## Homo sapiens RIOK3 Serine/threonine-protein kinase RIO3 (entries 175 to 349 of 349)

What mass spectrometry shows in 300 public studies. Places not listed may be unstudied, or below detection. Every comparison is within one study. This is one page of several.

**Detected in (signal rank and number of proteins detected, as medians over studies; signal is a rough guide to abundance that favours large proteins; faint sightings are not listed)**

• induced pluripotent stem cells  no. 4900 of 8000 (5 studies, 4200 to 5300)
• OVCAR-8 cells  no. 4500 of 6600 (1 study)
• metastatic pancreatic ductal adenocarcinoma tumor  no. 4600 of 7000 (1 study)
• VCaP cells  no. 4700 of 7100 (1 study)
• EBC-1 cells  no. 4700 of 7100 (1 study)
• osteoblasts  no. 4700 of 7100 (1 study)
• A2780 cells  no. 4900 of 7600 (2 studies, 4500 to 5200)
• Hep3B2.1-7 cells  no. 4600 of 6600 (1 study)
• fibroblasts (Homo sapiens with Murine respirovirus)  no. 4800 of 7300 (1 study)
• NCI-H1975 cells  no. 5000 of 7900 (1 study)
• MFM223 and MDA-MB-231 cells  no. 4700 of 6900 (1 study)
• lung  no. 5600 of 9800 (2 studies, 5200 to 6100)
• COR-L24 cells  no. 5300 of 8500 (1 study)
• iPSC-derived macrophages  no. 5500 of 9100 (1 study)
• HaCaT cells  no. 5200 of 8400 (3 studies, 4300 to 6400)
• SW1463 cells  no. 5300 of 8600 (1 study)
• giant cell tumor of bone cells  no. 4800 of 7000 (1 study)
• Flp-In T-REx 293 cells  no. 5300 of 8300 (1 study)
• BT-549 cells  no. 4900 of 7000 (1 study)
• embryonic stem cells  no. 5600 of 9300 (2 studies, 5000 to 6300)
• aortic endothelial cells  no. 5500 of 8600 (1 study)
• HMy2.C1R cells  no. 5200 of 7700 (1 study)
• cerebral organoids  no. 5300 of 7800 (1 study)
• SH-SY5Y cells  no. 5800 of 9400 (5 studies, 3500 to 6600)
• Flp-In 293 cells  no. 5300 of 7700 (1 study)
• iPSC-derived neural cells  no. 5500 of 8300 (1 study)
• gastric cancer cell lines  no. 5200 of 7500 (1 study)
• HMC3 cells  no. 5500 of 8200 (1 study)
• cultured cancer cells  no. 5600 of 8300 (1 study)
• HT-1080 cells  no. 5800 of 8900 (1 study)
• KCNR cells  no. 5800 of 8700 (1 study)
• lentoid bodies  no. 6100 of 8700 (1 study)
• Merkel cell carcinoma xenograft tumor (Homo sapiens with Mus musculus)  no. 7500 of 11000 (1 study)

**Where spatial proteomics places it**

• cytoplasmic ribonucleoprotein granule  HEK293 cells
• cytosol, including cytoskeleton  HCC827 cells
• cytosol  HEK293 cells
• ribosome  SGBS adipocytes
• proteasome  A549 cells

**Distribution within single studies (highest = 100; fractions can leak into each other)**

• stomach cancer cell lines 100, pleura cancer cell lines 81, kidney cancer cell lines 76, haematopoietic and lymphoid cancer cell lines 62, down to thyroid cancer cells 36
• HCC38 cells 100, HCC1143 cells 83, HCC1419 cells 71, MCF7 cells 59, down to SUM149PT cells 46
• MDA-MB-231 cells 100, HCC1937 cells 94, MDA-MB-468 cells 74, SUM185PE cells 71, down to HCC2157 cells 55
• foreskin fibroblasts 100, embryonic stem cells 59, embryoid bodies 52
• CAL-33 cells 100, HEK293T cells 71, Jurkat cells 58, SK-N-AS cells 33
• HEK293T cells 100, RPE1 cells 88, HCT116 cells 87, U2OS cells 47
• SNU-387 cells 100, SNU-182 cells 85, HLF cells 60, HuH-6 cells 51, down to Huh7 cells 17
• SK-MEL-2 cells 100, K562 cells 96, BLM cells 57, MCF7 cells 52, down to NCI-H2030 cells 17
• SW1990 cells 100, AsPC-1 cells 87, MIA PaCa-2 cells 62, HPAC cells 59, down to Panc 10.05 cells 7
• SNU-387 cells 100, SNU-182 cells 85, HLF cells 60, Huh-6 cells 51, down to PH5CM-LTb1 cells 14
• K562 cells 100, MOLM-16 cells 48, NOMO-1 cells 33

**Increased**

• human A375 melanoma cells; riboflavin-deficient vs 1 µM riboflavin medium, 144 h: 3.3x (n=5)
• human A375 melanoma cells; CR-1-31-B (10 nM, 36 h) vs DMSO: 4x (n=4)
• BRAF-inhibitor-resistant human A375R melanoma cells selected with PLX4032; CR-1-31-B (10 nM, 36 h) vs DMSO: 3.2x (n=4)
• human A549 lung adenocarcinoma cells pre-treated with interferon alpha; RTCB knockout vs non-targeting control, both pre-treated with interferon alpha: quantified only in RTCB KO (n=4)
• human A549 lung adenocarcinoma cells; bleomycin (60 ug/mL, 72 h) vs DMSO control: 1.8x (n=5)
• human A549 lung carcinoma cells; cisplatin vs dimethylformamide vehicle: 1.6x (n=5)
• human A549-ACE2 cells; tubercidin vs DMSO, SARS-CoV infected: 1.7x (n=4)
• human A549-ACE2 cells; tubercidin vs DMSO, SARS-CoV-2 infected: 2x (n=4)
• human AC16 cardiomyocyte cell line cells; shRPL3 with RPL3L expression vs parental RPL3-expressing cells, both with doxycycline for 8 days: 1.7x (n=3)
• adrenal gland tissue from children; adrenocortical tumour vs normal adrenal tissue: 1.6x (n=32)
• human acute myeloid leukaemia cells; TGS1 knockdown vs control shRNA: 1.6x (n=3)
• primary B cells isolated from human peripheral blood and cultured; EBV infection (2 days) vs uninfected: 1.5x (n=3)
• primary B cells isolated from human peripheral blood and cultured; EBV infection (4 days) vs uninfected: 1.8x (n=3)
• primary B cells isolated from human peripheral blood and cultured; EBV infection (7 days) vs uninfected: 1.6x (n=3)
• primary B cells isolated from human peripheral blood and cultured; EBV infection (14 days) vs uninfected: 1.7x (n=3)
• primary B cells isolated from human peripheral blood and cultured; EBV infection (28 days) vs uninfected: 1.8x (n=3)
• human C3A hepatocellular carcinoma cells; 3D culture vs 2D culture: 1.6x (n=3)
• differentiated epithelial cells of human colon organoids grown in vitro vs stem cells of human colon organoids grown in vitro; differentiated cells vs stem cells: 2.2x (n=3)
• colorectal cancer patient-derived organoid cells expanded in culture; interferon gamma (600 ng/ml, 48 h) vs DMSO vehicle control: 2.3x (n=3)
• human DU145 prostate cancer cells; GC7 vs untreated: 3.5x (n=3)
• FACS-sorted erythroid cells from in vitro differentiation of human CD34+ hematopoietic stem and progenitor cells; orthochromatic stage vs polychromatophilic stage: 2.9x (n=4)
• human HCT116 cells with auxin-inducible degron-tagged UPF1; auxin-induced UPF1 depletion (6 h) vs DMSO: 1.5x (n=4)
• human HCT116 cells with auxin-inducible degron-tagged UPF1; auxin-induced UPF1 depletion (12 h) vs DMSO: 1.9x (n=3)
• human HCT116 cells with auxin-inducible degron-tagged UPF1; auxin-induced UPF1 depletion (15 h) vs DMSO: 2.6x (n=5)
• human HCT116 cells with auxin-inducible degron-tagged UPF1; auxin-induced UPF1 depletion (18 h) vs DMSO: 2.3x (n=5)
• human HCT116 cells with auxin-inducible degron-tagged UPF1; auxin-induced UPF1 depletion (24 h) vs DMSO: 2.5x (n=4)
• human HEK cells with inducible His-tagged AFG3L2; doxycycline-induced AFG3L2 E408Q vs uninduced (DMSO): 1.9x (n=5)
• human HEK cells with inducible His-tagged SPG7; doxycycline-induced SPG7 E409Q vs uninduced (DMSO): 2.1x (n=5)
• human HEK293T cells; MG132 vs DMSO in complete medium: 2.4x (n=4)
• human HT29 colorectal cancer cells; PHD2 and GSTP1 double knockout vs control: 1.7x (n=3)
• human Huh7 hepatoma cells; 10 mM FAC with copper vs untreated: 1.6x (n=4)
• human imBMEP-A immortalized bone marrow erythroid progenitor cells; day 7 vs day 0 of differentiation: 2.1x (n=8)
• proliferative early-passage human IMR90 lung fibroblasts; Inflachromene (5 days) vs untreated: 2.9x (n=3)
• proliferative early-passage human IMR90 lung fibroblasts; hydrogen peroxide (2 h, lysed 24 h later) vs untreated: 1.6x (n=3)
• induced hepatocytes differentiated from human iPSCs in culture vs human induced pluripotent stem cells; induced hepatocytes vs iPSCs, both control: 2.2x (n=5)
• human hiPSC-derived Ngn2-induced neurons vs human hiPSCs; Ngn2-induced neurons (18 days) vs hiPSCs: 4.6x (n=2)
• H9 human embryonic stem cells differentiating into induced neurons by NGN2 induction; day 1 vs day 0 of neuronal differentiation: 2.4x (n=2)
• H9 human embryonic stem cells differentiating into induced neurons by NGN2 induction; day 2 vs day 0 of neuronal differentiation: 2.1x (n=2)
• H9 human embryonic stem cells differentiating into induced neurons by NGN2 induction; day 4 vs day 0 of neuronal differentiation: 2.2x (n=2)
• H9 human embryonic stem cells differentiating into induced neurons by NGN2 induction; day 6 vs day 0 of neuronal differentiation: 2.1x (n=2); this study has 3 more such comparisons
• human iPSC-derived cells carrying doxycycline-inducible NGN2, cultured feeder-free; day 7 of neuronal induction vs undifferentiated iPSCs: 2.6x (n=3)
• human iPSC-derived cells carrying doxycycline-inducible NGN2, cultured feeder-free; day 14 of neuronal induction vs undifferentiated iPSCs: 2.4x (n=3)
• human iPSC-derived endothelial cells vs human induced pluripotent stem cells; iPSC-derived endothelial cells (day 21) vs undifferentiated iPSCs: 4x (n=3)
• human KOLF2.1J iPSCs differentiated into neurons in culture; day 7 of neuronal differentiation vs undifferentiated iPSCs: 1.6x (n=5)
• human KOLF2.1J iPSCs differentiated into neurons in culture; day 10 of neuronal differentiation vs undifferentiated iPSCs: 1.9x (n=5)
• human KOLF2.1J iPSCs differentiated into neurons in culture; day 14 of neuronal differentiation vs undifferentiated iPSCs: 1.8x (n=5)
• human Ff-I01 iPSCs differentiated into hepatocyte-like cells in 2D culture; day 4 of differentiation vs day 0 iPSCs: 4.3x (n=2)
• human Ff-I01 iPSCs differentiated into hepatocyte-like cells in 2D culture; day 7 of differentiation vs day 0 iPSCs: 2.5x (n=3)
• human Ff-I01 iPSCs differentiated into hepatocyte-like cells in 2D culture; day 9 of differentiation vs day 0 iPSCs: 1.7x (n=3)
• human Ff-I01 iPSCs differentiated into hepatocyte-like cells in 2D culture; day 11 of differentiation vs day 0 iPSCs: 1.5x (n=3)
• human Ff-I01 iPSCs differentiated into hepatocyte-like cells in 2D culture; day 13 of differentiation vs day 0 iPSCs: 1.4x (n=3)
• human jejunal enteroids derived from adult stem cells; basal-out suspension culture vs Matrigel culture, both in differentiation medium for 6 days: 5.8x (n=4)
• human jejunal enteroids derived from adult stem cells; apical-out suspension culture vs Matrigel culture, both in differentiation medium for 6 days: 7.4x (n=4)
• human JeKo-1 mantle cell lymphoma cells with CRISPR activation; CTL019 CAR-T cells (3 days) vs no CAR-T cells, non-targeting control: 1.5x (n=3)
• human K029A melanoma cells; chronic BRAF-inhibitor resistant vs parental, both DMSO-treated: 1.5x (n=3)
• immortalized human KM155C25 skeletal muscle satellite cells; differentiation day 2 (48 h) vs proliferating myoblasts (day -1): 1.5x (n=3)
• immortalized human KM155C25 skeletal muscle satellite cells; differentiation day 3 (72 h) vs proliferating myoblasts (day -1): 1.7x (n=3)
• immortalized human KM155C25 skeletal muscle satellite cells; differentiation day 4 (96 h) vs proliferating myoblasts (day -1): 1.9x (n=3)
• human LNCaP cells; compound T (48 h) vs DMSO: 1.5x (n=3)
• human MCF7 breast cancer cells; tamoxifen-resistant (TAMR) vs parental, both serum-starved and unstimulated: 1.6x (n=3)
• human MDA-MB-231 breast cancer cells; palbociclib (7 days) vs DMSO, in serum-containing medium: 1.6x (n=2)
• Mel-167 circulating melanoma tumor cell line with doxycycline-inducible CTTN shRNA; doxycycline-induced CTTN knockdown vs uninduced: 3.5x (n=3)
• primary human myotubes differentiated in culture from skeletal muscle myoblasts in serum-free medium; day 10 vs day 1 of differentiation, without IGF1: 2.7x (n=4)
• primary human myotubes differentiated in culture from skeletal muscle myoblasts in serum-free medium; day 10 vs day 1 of differentiation, with IGF1: 2.3x (n=4)
• human NCI-H1944 lung adenocarcinoma cells; IFN-γ (48 h) vs no IFN-γ, both with negative control siRNA: 2x (n=3)
• human NCI-H1944 lung adenocarcinoma cells; IFN-γ (48 h) vs no IFN-γ, both with PTP4A1 siRNA: 1.7x (n=3)
• human OMM2.5 uveal melanoma cells expressing Cas9 with a doxycycline-inducible CDS2 sgRNA; doxycycline-induced CDS2 knockout vs DMSO vehicle: 1.8x (n=3)
• human induced pluripotent stem cell-derived retinal pigment epithelium monolayers; 12 h after enzymatic dissociation vs undissociated monolayer: 1.5x (n=3)
• in vitro differentiated human SGBS adipocytes; 10 µM TBBPA vs DMSO (4 days): 1.6x (n=4)
• in vitro differentiated human SGBS adipocytes; 10 µM TBBPA vs DMSO (8 days): 1.7x (n=4)
• in vitro differentiated human SGBS adipocytes; 10 µM TCBPA vs DMSO (8 days): 1.9x (n=4)
• human SKBR3 cells; 10-fold excess cysteine vs complete medium (24 h): 2.3x (n=3)
• human SKOV3-IP1 ovarian cancer cells; 500 nM decitabine vs untreated: quantified only in decitabine (n=3)
• human SW1222 colorectal cancer cells; hypoxia vs normoxia, both at pH 6.4: 3.1x (n=3)
• human SW1222 colorectal cancer cells; acidic pH 6.4 vs pH 7.4, both in hypoxia: 2.3x (n=3)
• human U2OS osteosarcoma cells; Nutlin-3a (24 h) vs DMSO, in RFX7 knock-out cells: 1.6x (n=10)
• human U937 promonocytic cells; prostratin vs untreated: 1.7x (n=3)
• primary human umbilical vein endothelial cells (HUVEC) cultured in vitro; 1 mM glyoxal (48 h) vs untreated: 1.8x (n=4)
• human VL-17A cells (HepG2 derivative overexpressing alcohol dehydrogenase and CYP2E1); 100 mM ethanol for 48 h vs untreated: 1.9x (n=5)

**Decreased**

• cultured human cells; FBL knockdown vs scrambled control, 48 h: 1.4x (n=3)
• cultured human cells; FBL knockdown vs scrambled control, 96 h: 1.4x (n=3)
• normal human dermal fibroblasts cultured in vitro; conversion into adipocyte-like cells vs non-converted fibroblasts: quantified only in Fibroblasts (n=6)
• human HCT116 cells; indisulam (24 h) vs DMSO: 2.3x (n=6)
• human HEK293T cells; chronic heat stress 39 °C for 1 day vs 37 °C, wild type: 1.7x (n=3)
• human HEK293T cells; chronic heat stress 39 °C for 4 days vs 37 °C, wild type: 2.3x (n=3)
• human HEK293T cells; chronic heat stress 39 °C for 4 days vs 37 °C, Hsp90α knockout: 1.8x (n=3)
• human HEK293T cells; chronic heat stress 39 °C for 4 days vs 37 °C, Hsp90β knockout: 1.7x (n=3)
• human HEK293T cells; DMAC1 knockout vs wild type: 3.1x (n=3)
• human HEK293T cells; NDUFAF4 knockout vs wild type: 1.6x (n=3)
• human Hs578T breast cancer cells; CD44 siRNA knockdown vs control: 1.9x (n=3)
• human MDA-MB-231 triple-negative breast cancer cells; cisplatin-resistant vs cisplatin-sensitive: 1.5x (n=3)
• human PANC-1 pancreatic cancer cells; PRLX-93936 (500 nM, 10 h) vs DMSO: 1.6x (n=3)
• human PaTu-8988T pancreatic cancer cells; 5 uM brequinar (24 h) vs DMSO: 2.1x (n=3)

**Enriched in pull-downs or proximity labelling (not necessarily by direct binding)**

• anti-HA immunoprecipitates from human HEK293 cells stably expressing GFP or HA-tagged mouse iRhom2; wild-type iRhom2-3xHA pull-down vs GFP control: quantified only in wild-type iRhom2 (n=3)
• StrepTactin pull-downs from human HEK293 Flp-In T-REx cells; wild-type FUBI-eS30-StHA pull-down vs HASt-GFP pull-down: quantified only in FUBI-eS30 WT (n=3)
• StrepTactin pull-downs from human HEK293 Flp-In T-REx cells; G73,74A FUBI-eS30-StHA pull-down vs HASt-GFP pull-down: quantified only in G73,74A mutant (n=3)
• StrepTactin pull-downs from human HEK293 Flp-In T-REx cells; G74V FUBI-eS30-StHA pull-down vs HASt-GFP pull-down: quantified only in G74V mutant (n=3)
• anti-FLAG pull-downs from human Flp-In T-REx HEK293 cells inducibly expressing V5-FLAG-tagged GCase or empty vector; wild-type GCase pull-down vs empty vector control: quantified only in WT GCase (n=2)
• anti-FLAG pull-downs from human Flp-In T-REx HEK293 cells inducibly expressing V5-FLAG-tagged GCase or empty vector; E326K GCase pull-down vs empty vector control: quantified only in E326K GCase (n=2)
• anti-FLAG pull-downs from human Flp-In T-REx HEK293 cells inducibly expressing V5-FLAG-tagged GCase or empty vector; L444P GCase pull-down vs empty vector control: quantified only in L444P GCase (n=2)
• streptavidin pull-downs of biotinylated proteins from human HEK293 Flp-In cells expressing TurboID-RNF10 vs streptavidin pull-downs of biotinylated proteins from human HEK293 Flp-In cells expressing TurboID-eGFP; TurboID-RNF10 (24 h) pull-down vs TurboID-eGFP (6 h induction) pull-down: 14x (n=3)
• Strep-Tactin pull-downs from human HEK293T cell lysate; ubiquitin pull-down vs empty beads: quantified only in ubiquitin (n=3)
• Strep-Tactin pull-downs from human HEK293T whole cell extract; Strep-tagged ubiquitin pull-down vs empty beads: 19x (n=3)
• streptavidin pull-downs of biotinylated proteins from human HEK-293T cells transduced with lentiviral constructs; TurboID::SQSTM1 pull-down vs TurboID alone: 2.4x (n=4)
• anti-FLAG pull-downs from human HEK293T cells; RPS18-9xFLAG pull-down vs parental HEK293T pull-down: quantified only in RPS18 bait (n=4)
• affinity enrichments from human SH-SY5Y cell extracts; ubiquitin bait vs empty beads: quantified only in Ub (n=3)

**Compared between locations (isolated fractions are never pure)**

• Homo sapiens CD4+ T cells; membrane/organelle fraction vs cytosol, resting cells: 2x lower (n=3)
• Homo sapiens; foreskin fibroblasts vs H9 embryonic stem cells: 1.6x higher (n=3)
• Homo sapiens; foreskin fibroblasts vs HS980 embryonic stem cells: 1.5x higher (n=3)
• Homo sapiens; HLE cells vs PH5CH hepatocytes: 1.9x higher (n=3)

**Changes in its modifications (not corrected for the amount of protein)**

• K290 acetylation (O14730): human HAP1 cells; HDAC3 knockout with catalytically inactive HDAC3 vs wild type: 1.5x higher (n=3)
• S110 phosphorylation (O14730): human DLD-1 cells; 10% serum (10 min) vs untreated: 3x higher (n=4)
• S112 phosphorylation (O14730): human cardiac myocytes (HCM) in culture; 10% serum (10 min) vs untreated: 2x higher (n=4)
• S112 phosphorylation (O14730): human DLD-1 cells; 10% serum (10 min) vs untreated: 1.8x higher (n=4)
• S112 phosphorylation (O14730): human HaCaT cells; 10% serum (10 min) vs untreated: 2.7x higher (n=4)
• S112 phosphorylation (O14730): human MIA PaCa-2 cells; 10% serum (10 min) vs untreated: 3.9x higher (n=4)
• S125 and/or S127 and/or S128 phosphorylation (O14730): differentiated human SGBS adipocytes at day 12; 2 µM rosiglitazone vs solvent control: 9x lower (n=4)
• S8 phosphorylation (O14730): human BL-2 Burkitt lymphoma cells; 30 min anti-IgM stimulation vs unstimulated, both with DMSO solvent: 1.6x higher (n=2)
• S8 phosphorylation (O14730): human BT-474 cells; 10% serum (10 min) vs untreated: 1.5x higher (n=4)
• S8 phosphorylation (O14730): human cardiac myocytes (HCM) in culture; 10% serum (10 min) vs untreated: 3.3x higher (n=4)
• S8 phosphorylation (O14730): human DLD-1 cells; 10% serum (10 min) vs untreated: 1.6x higher (n=4)
• S8 phosphorylation (O14730): human ML-1 cells; 10% serum (10 min) vs untreated: 2x higher (n=4)
• S8 phosphorylation (O14730): human retinal pigment epithelial cells; okadaic acid vs untreated: 1.3x higher (n=3)
• T150 phosphorylation (O14730): human BL-2 Burkitt lymphoma cells; 30 min anti-IgM stimulation vs unstimulated, both with DMSO solvent: 2.6x lower (n=2)
• T150 phosphorylation (O14730): human SW-480 colorectal adenocarcinoma cells; LB-100 (4 µM, 12 h) vs untreated: 2.1x higher (n=4)
• T228 phosphorylation (O14730): human PANC-1 pancreatic carcinoma cells; vvDD-IL2 vaccinia virus infection vs mock: 1.7x higher (n=4)